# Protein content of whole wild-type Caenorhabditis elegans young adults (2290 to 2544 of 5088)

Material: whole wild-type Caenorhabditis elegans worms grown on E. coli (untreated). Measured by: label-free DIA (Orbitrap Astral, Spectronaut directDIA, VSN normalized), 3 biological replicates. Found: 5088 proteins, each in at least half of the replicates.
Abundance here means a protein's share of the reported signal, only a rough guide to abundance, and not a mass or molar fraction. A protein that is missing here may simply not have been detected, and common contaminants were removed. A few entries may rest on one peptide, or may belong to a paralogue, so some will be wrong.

- arx-4 (Probable actin-related protein 2/3 complex subunit 2) — 38 ppm
- apl-1 (Amyloid-beta-like protein) — 38 ppm
- perm-3 (ER membrane protein complex subunit 4) — 38 ppm
- Y45G12B.2 (Zinc finger protein-like 1 homolog) — 38 ppm
- C01G10.9 (Methylthioribose-1-phosphate isomerase) — 38 ppm
- CELE_F49E2.2 (SH3 domain-containing protein) — 38 ppm
- CELE_F32D1.7 (Protein lilliputian) — 38 ppm
- CELE_D1014.13 (Uncharacterized protein) — 37 ppm
- ccf-1 (CCR4-NOT transcription complex subunit 7) — 37 ppm
- pps-1 (Bifunctional 3'-phosphoadenosine 5'-phosphosulfate synthase pps-1) — 37 ppm
- arx-2 (Actin-related protein 2) — 37 ppm
- set-27 (protein-histidine N-methyltransferase) — 37 ppm
- unc-11 (Phosphatidylinositol-binding clathrin assembly protein unc-11) — 37 ppm
- ZK795.3 (Brix domain-containing protein ZK795.3) — 37 ppm
- pptr-2 (Serine/threonine protein phosphatase 2A regulatory subunit) — 37 ppm
- unc-45 (UNC-45) — 37 ppm
- trip-4 (ASC-1) — 37 ppm
- C02B10.4 (RRM domain-containing protein) — 37 ppm
- CELE_F20D6.11 (Rieske domain-containing protein) — 37 ppm
- ehbp-1 (EH domain-binding protein 1) — 37 ppm
- C34F6.9 (USP domain-containing protein) — 37 ppm
- mrps-16 (Small ribosomal subunit protein bS16m) — 37 ppm
- uso-1 (Uso1_p115_head domain-containing protein) — 37 ppm
- sel-1 (S5 DRBM domain-containing protein) — 37 ppm
- rnp-6 (Poly(U)-binding-splicing factor rnp-6) — 37 ppm
- gei-4 (BZIP domain-containing protein) — 37 ppm
- mrpl-45 (Large ribosomal subunit protein mL45) — 37 ppm
- CELE_F35A5.8 (SH3 domain-containing GRB2-like protein B1) — 37 ppm
- mesp-1 (MEiotic SPindle) — 37 ppm
- eas-1 (Probable Golgi transport protein 1) — 37 ppm
- mrps-25 (Small ribosomal subunit protein mS25) — 37 ppm
- CELE_W01A11.1 (Epoxide hydrolase) — 37 ppm
- coa-5 (Cytochrome c oxidase assembly factor 5) — 37 ppm
- ndus-8 (Probable NADH dehydrogenase [ubiquinone] iron-sulfur protein 8, mitochondrial) — 37 ppm
- F54C8.7 (Uncharacterized protein F54C8.7) — 37 ppm
- mrpl-21 (Large ribosomal subunit protein bL21m) — 37 ppm
- gly-8 (Probable N-acetylgalactosaminyltransferase 8) — 37 ppm
- CELE_Y76B12C.3 (Selenoprotein F) — 37 ppm
- zig-9 (Ig-like domain-containing protein) — 37 ppm
- CELE_Y49F6B.2 (Fcf2 pre-rRNA processing C-terminal domain-containing protein) — 36 ppm
- gcs-1 (Glutamate--cysteine ligase) — 36 ppm
- ZK643.5 (Uncharacterized protein ZK643.5) — 36 ppm
- syp-4 (Synaptonemal complex protein 4) — 36 ppm
- cpg-24 (Chondroitin sulfate proteoglycan 4) — 36 ppm
- ddx-15 (Pre-mRNA-splicing factor ATP-dependent RNA helicase ddx-15) — 36 ppm
- clec-80 (C-type lectin domain-containing protein) — 36 ppm
- pfkb-1.2 (6-phosphofructo-2-kinase/fructose-2,6-bisphosphatase) — 36 ppm
- col-8 (Cuticle collagen 8) — 36 ppm
- spsp-1 (Expressed conserved protein) — 36 ppm
- rfp-1 (E3 ubiquitin-protein ligase bre-1) — 36 ppm
- gop-3 (SAM50-like protein gop-3) — 36 ppm
- gop-2 (GPN-loop GTPase 1) — 36 ppm
- mtre-1 (Uncharacterized protein mtre-1) — 36 ppm
- ethe-1 (Metallo-beta-lactamase domain-containing protein) — 36 ppm
- sacm-1l (phosphatidylinositol-3-phosphatase) — 36 ppm
- vha-20 (Vacuolar H ATPase) — 36 ppm
- daf-18 (Phosphatidylinositol 3,4,5-trisphosphate 3-phosphatase and dual-specificity protein phosphatase daf-18) — 36 ppm
- CELE_F52C12.6 (non-specific serine/threonine protein kinase) — 36 ppm
- CELE_Y79H2A.3 (C2H2-type domain-containing protein) — 36 ppm
- mcm-6 (DNA replication licensing factor mcm-6) — 36 ppm
- B0416.5 (Uncharacterized protein B0416.5) — 36 ppm
- ecps-1 (ECm29 Proteasome adaptor and Scaffold) — 36 ppm
- CELE_F17C8.9 (Aspartate dehydrogenase domain-containing protein) — 36 ppm
- eif-2bbeta (Translation initiation factor eIF2B subunit beta) — 36 ppm
- pud-4 (Up-regulated in Daf-2 domain-containing protein) — 36 ppm
- CELE_T21B10.3 (THO complex subunit 2) — 36 ppm
- CELE_F58B4.5 (CHK kinase-like domain-containing protein) — 36 ppm
- folt-2 (Folate-like transporter 2) — 36 ppm
- F21D5.5 (Uncharacterized protein F21D5.5) — 36 ppm
- hrpf-2 (RRM domain-containing protein) — 36 ppm
- ncam-1 (NCAM (Neural cell adhesion molecule) homolog) — 36 ppm
- rsp-6 (Probable splicing factor, arginine/serine-rich 6) — 36 ppm
- xrn-2 (5'-3' exoribonuclease 2 homolog) — 36 ppm
- acs-17 (long-chain-fatty-acid--CoA ligase) — 36 ppm
- CELE_K02F3.9 (DUF148 domain-containing protein) — 36 ppm
- fgt-1 (Facilitated glucose transporter protein 1) — 36 ppm
- cpx-1 (Putative complexin-1) — 36 ppm
- pnp-1 (Purine nucleoside phosphorylase) — 36 ppm
- hsp-16.48 (Heat shock protein Hsp-16.48/Hsp-16.49) — 36 ppm
- ddo-2 (D-aspartate oxidase 2) — 36 ppm
- upp-1 (Uridine and thymidine phosphorylase) — 36 ppm
- hmr-1 (Cadherin-related hmr-1) — 36 ppm
- esyt-2 (C2 domain-containing protein) — 36 ppm
- suf-1 (Suppressor of forked domain-containing protein) — 36 ppm
- cra-1 (N-terminal acetyltransferase B complex subunit NAA25 homolog) — 36 ppm
- C44B7.5 (Uncharacterized protein C44B7.5) — 36 ppm
- wbp-2 (GRAM domain-containing protein) — 36 ppm
- bet-1 (Bromodomain-containing protein bet-1) — 36 ppm
- arx-7 (Actin-related protein 2/3 complex subunit 5) — 36 ppm
- CELE_Y82E9BR.14 (Glycolipid transfer protein domain-containing protein) — 36 ppm
- Y39B6A.33 (Ribosome biogenesis protein NOP53) — 36 ppm
- pycr-1 (pyrroline-5-carboxylate reductase) — 36 ppm
- f45e12.5 (60S ribosomal protein L23) — 36 ppm
- dod-18 (Nucleotide PPase) — 36 ppm
- cnb-1 (Protein phosphatase 2B regulatory subunit cnb-1) — 35 ppm
- CELE_Y62E10A.6 (NADPH:adrenodoxin oxidoreductase, mitochondrial) — 35 ppm
- riok-1 (Serine/threonine-protein kinase RIO1) — 35 ppm
- F44E2.6 (Probable methionine-R-sulfoxide reductase B) — 35 ppm
- tin-44 (Probable mitochondrial import inner membrane translocase subunit tin-44) — 35 ppm
- CELE_Y97E10AR.6 (BSD domain-containing protein) — 35 ppm
- cpna-2 (Copine family protein 2) — 35 ppm
- dis-3 (Probable exosome complex exonuclease RRP44) — 35 ppm
- exos-1 (Exosome complex component CSL4 homolog) — 35 ppm
- CELE_Y92H12BR.2 (Chromatin target of PRMT1 protein C-terminal domain-containing protein) — 35 ppm
- CELE_T16G1.9 (EIF3k) — 35 ppm
- hoe-1 (Zinc phosphodiesterase ELAC protein 2 homolog) — 35 ppm
- CELE_W10C8.5 (arginine kinase) — 35 ppm
- ekl-1 (Tudor domain-containing protein) — 35 ppm
- dcaf-13 (DDB1- and CUL4-associated factor 13) — 35 ppm
- CELE_T20B3.1 (Choline/carnitine acyltransferase domain-containing protein) — 35 ppm
- efk-1 (Eukaryotic elongation factor 2 kinase) — 35 ppm
- nubp-1 (Cytosolic Fe-S cluster assembly factor NUBP1 homolog) — 35 ppm
- C18H9.6 (Uncharacterized protein C18H9.6) — 35 ppm
- npp-24 (Protein npp-24) — 35 ppm
- CELE_T12G3.4 (Strictosidine synthase conserved region domain-containing protein) — 35 ppm
- emg-1 (Ribosomal RNA small subunit methyltransferase nep-1) — 35 ppm
- hil-4 (Histone H1.4) — 35 ppm
- CELE_F54D11.4 (DEK_C domain-containing protein) — 35 ppm
- lig-1 (DNA ligase 1) — 35 ppm
- gstk-1 (Glutathione S-transferase kappa 1) — 35 ppm
- acs-22 (Long-chain-fatty-acid--CoA ligase) — 35 ppm
- syx-4 (Putative syntaxin-4) — 35 ppm
- ugt-29 (Glucuronosyltransferase) — 35 ppm
- ckc-1 (ethanolamine kinase) — 35 ppm
- C49C3.4 (EGF-like domain-containing protein) — 35 ppm
- F55F8.3 (Periodic tryptophan protein 2 homolog) — 35 ppm
- B0280.9 (U3 small nucleolar RNA-associated protein 18 homolog) — 35 ppm
- skr-10 (Skp1-related protein) — 35 ppm
- sft-4 (Surfeit locus protein 4 homolog) — 35 ppm
- pho-11 (Putative acid phosphatase 11) — 35 ppm
- swsn-4 (SWI/SNF chromatin remodeling complex core catalytic subunit swsn-4) — 35 ppm
- pcp-3 (Peptidase S28) — 35 ppm
- C16C10.2 (Probable U3 small nucleolar RNA-associated protein 11) — 35 ppm
- CELE_K05C4.5 (WD_REPEATS_REGION domain-containing protein) — 35 ppm
- col-93 (Nematode cuticle collagen N-terminal domain-containing protein) — 34 ppm
- K11H12.1 (Putative bolA-like protein K11H12.1) — 34 ppm
- acdh-11 (Acyl-CoA dehydrogenase family member 11) — 34 ppm
- CELE_F01F1.15 (DUF3456 domain-containing protein) — 34 ppm
- eif-3.F (Eukaryotic translation initiation factor 3 subunit F) — 34 ppm
- eif-2bdelta (Translation initiation factor eIF2B subunit delta) — 34 ppm
- lsm-1 (U6 snRNA-associated Sm-like protein LSm1) — 34 ppm
- rde-4 (DRBM domain-containing protein) — 34 ppm
- CELE_M04C9.3 (Pyroglutamyl-peptidase 1) — 34 ppm
- cdk-11.1 (Cyclin-dependent kinase 11.1) — 34 ppm
- CELE_Y46E12BL.2 (Ribosomal RNA-processing protein 12-like conserved domain-containing protein) — 34 ppm
- natc-2 (N-acetyltransferase domain-containing protein) — 34 ppm
- pfas-1 (Probable phosphoribosylformylglycinamidine synthase) — 34 ppm
- ani-2 (Anillin-like protein 2) — 34 ppm
- ndx-4 (Bis(5'-nucleosyl)-tetraphosphatase [asymmetrical]) — 34 ppm
- apm-1 (MHD domain-containing protein) — 34 ppm
- crn-1 (Flap endonuclease 1) — 34 ppm
- skpo-3 (ShKT domain-containing protein) — 34 ppm
- spn-4 (PIP-1) — 34 ppm
- CELE_Y47G6A.9 (DNA-directed RNA polymerase III subunit) — 34 ppm
- ttr-8 (Transthyretin-like family protein) — 34 ppm
- coq-8 (Atypical kinase coq-8, mitochondrial) — 34 ppm
- CELE_Y57E12AL.6 (Uncharacterized protein) — 34 ppm
- CELE_ZC84.7 (Uncharacterized protein) — 34 ppm
- C35D10.6 (NADP-dependent oxidoreductase domain-containing protein) — 34 ppm
- CELE_ZK1010.2 (DUF155 domain-containing protein) — 34 ppm
- lin-38 (C2H2-type domain-containing protein) — 34 ppm
- szy-20 (Suppressor of zyg-1 protein 20) — 34 ppm
- M142.8 (Protein-lysine N-methyltransferase M142.8) — 34 ppm
- CELE_T23H2.3 (Transcription termination factor 2) — 34 ppm
- CELE_F29C6.1 (TCTP domain-containing protein) — 34 ppm
- kin-1 (cAMP-dependent protein kinase catalytic subunit) — 34 ppm
- C01G10.7 (HpcH/HpaI aldolase/citrate lyase domain-containing protein) — 34 ppm
- tep-1 (TEP (ThiolEster containing Protein)) — 34 ppm
- psf-2 (Probable DNA replication complex GINS protein PSF2) — 34 ppm
- eif-2d (SUI1 domain-containing protein) — 34 ppm
- R04B3.2 (Putative N(4)-(beta-N-acetylglucosaminyl)-L-asparaginase) — 34 ppm
- nas-11 (Zinc metalloproteinase nas-11) — 34 ppm
- CELE_T04G9.7 (DUF148 domain-containing protein) — 34 ppm
- prp-17 (WD_REPEATS_REGION domain-containing protein) — 34 ppm
- farl-11 (DUF3402 domain-containing protein) — 34 ppm
- C01G5.5 (NADP-dependent oxidoreductase domain-containing protein) — 34 ppm
- CELE_ZK228.4 (N-acetyltransferase domain-containing protein) — 34 ppm
- dpy-23 (AP-2 complex subunit mu) — 34 ppm
- papl-1 (Purple acid phosphatase) — 34 ppm
- hecd-1 (E3 ubiquitin-protein ligase hecd-1) — 34 ppm
- lin-13 (Zinc finger protein lin-13) — 34 ppm
- lsm-5 (U6 snRNA-associated Sm-like protein LSm5) — 34 ppm
- rnp-1 (RNA-binding protein rnp-1) — 34 ppm
- CELE_F42A10.6 (MD-2-related lipid-recognition domain-containing protein) — 34 ppm
- CELE_F53F8.5 (SAM domain-containing protein) — 34 ppm
- CELE_Y47G6A.18 (Golgi phosphoprotein 3 homolog sauron) — 34 ppm
- cpg-2 (Chondroitin proteoglycan-2) — 34 ppm
- T23D8.3 (Protein LTV1 homolog) — 34 ppm
- cox-18 (Cytochrome OXidase assembly protein) — 34 ppm
- C44B7.7 (gamma-glutamylcyclotransferase) — 34 ppm
- dbr-1 (Lariat debranching enzyme) — 34 ppm
- CELE_M01H9.3 (Expressed conserved protein) — 33 ppm
- CELE_F13A2.10 (Uncharacterized protein) — 33 ppm
- F54A3.5 (MICOS complex subunit Mic10) — 33 ppm
- znf-598 (RING-type E3 ubiquitin transferase) — 33 ppm
- mrps-18b (28S ribosomal protein S18-2, mitochondrial) — 33 ppm
- fat-2 (Delta(12) fatty acid desaturase fat-2) — 33 ppm
- nstp-5 (UDP-galactose transporter) — 33 ppm
- mex-1 (C3H1-type domain-containing protein) — 33 ppm
- eppl-1 (Ethanolamine-phosphate phospho-lyase homolog 1) — 33 ppm
- T05H10.4 (Uncharacterized protein T05H10.4) — 33 ppm
- XG314 (DM13 domain-containing protein) — 33 ppm
- rbm-25 (RRM domain-containing protein) — 33 ppm
- cdr-4 (CaDmium Responsive) — 33 ppm
- CELE_F21H7.5 (Major sperm protein) — 33 ppm
- C33A12.3 (UPF0462 protein C4orf33 homolog) — 33 ppm
- CELE_Y39B6A.42 (Uncharacterized protein) — 33 ppm
- rha-1 (ATP-dependent RNA helicase A) — 33 ppm
- CELE_R74.8 (RING-type domain-containing protein) — 33 ppm
- C39E9.8 (DUF19 domain-containing protein) — 33 ppm
- memb-2 (Golgi SNAP receptor complex member 2) — 33 ppm
- cest-33 (Esterase cest-33) — 33 ppm
- lotr-1 (HTH OST-type domain-containing protein) — 33 ppm
- cpr-4 (Cathepsin B-like cysteine proteinase 4) — 33 ppm
- skr-2 (Skp1-related protein) — 33 ppm
- rep-1 (Rab proteins geranylgeranyltransferase component A 1) — 33 ppm
- rhgf-3 (DH domain-containing protein) — 33 ppm
- spcs-3 (Signal peptidase complex subunit 3) — 33 ppm
- Y18D10A.9 (Probable cytosolic iron-sulfur protein assembly protein CIAO1 homolog) — 33 ppm
- ddx-46 (ATP-dependent RNA helicase) — 33 ppm
- F13C5.5 (Uncharacterized protein F13C5.5) — 33 ppm
- prdh-1 (Proline dehydrogenase 1, mitochondrial) — 33 ppm
- wbp-4 (U1-type domain-containing protein) — 33 ppm
- mct-3 (Major facilitator superfamily (MFS) profile domain-containing protein) — 33 ppm
- cyn-4 (Peptidyl-prolyl cis-trans isomerase 4) — 33 ppm
- blos-7 (BLOC-1-related complex subunit 6 C-terminal helix domain-containing protein) — 33 ppm
- vps-28 (Vacuolar protein sorting-associated protein 28 homolog) — 33 ppm
- ymel-1 (ATP-dependent zinc metalloprotease YME1 homolog) — 33 ppm
- CELE_Y38F1A.1 (Exocyst complex component Sec10) — 33 ppm
- cah-6 (Carbonic anhydrase) — 33 ppm
- elpc-2 (Elongator complex protein 2) — 33 ppm
- C26B2.7 (Cytochrome c oxidase assembly protein COX20, mitochondrial) — 33 ppm
- CELE_W08F4.3 (Sigma non-opioid intracellular receptor 1) — 33 ppm
- C18C4.7 (Golgin-84) — 33 ppm
- CELE_F13D12.5 (Transmembrane protein) — 33 ppm
- lim-9 (Protein espinas) — 33 ppm
- CELE_F35E8.2 (Uncharacterized protein) — 33 ppm
- pgal-1 (Probable peptidyl-alpha-hydroxyglycine alpha-amidating lyase pgal-1) — 33 ppm
- emc-3 (ER membrane protein complex subunit 3) — 33 ppm
- bra-2 (MYND-type domain-containing protein) — 33 ppm
- slmp-1 (FHA domain-containing protein) — 33 ppm
- F42A8.1 (Uncharacterized protein F42A8.1) — 33 ppm
- CELE_Y53F4B.18 (Amidase domain-containing protein) — 33 ppm
- mage-1 (MAGE domain-containing protein) — 33 ppm
- nhl-2 (RING-type E3 ubiquitin transferase) — 33 ppm
- CELE_F53F4.16 (Uncharacterized protein) — 33 ppm
- B0303.7 (Uncharacterized protein B0303.7) — 33 ppm
- mrps-33 (Small ribosomal subunit protein mS33) — 32 ppm
- C17F4.7 (MD-2-related lipid-recognition domain-containing protein) — 32 ppm
- mcat-1 (Malonyl-CoA:ACP transacylase (MAT) domain-containing protein) — 32 ppm
- zig-11 (Ig-like domain-containing protein) — 32 ppm
- CELE_R13D11.4 (N-acetyltransferase domain-containing protein) — 32 ppm
- dnj-25 (J domain-containing protein) — 32 ppm
- asp-1 (Aspartic protease 1) — 32 ppm
- rab-14 (Ras-related protein Rab-14) — 32 ppm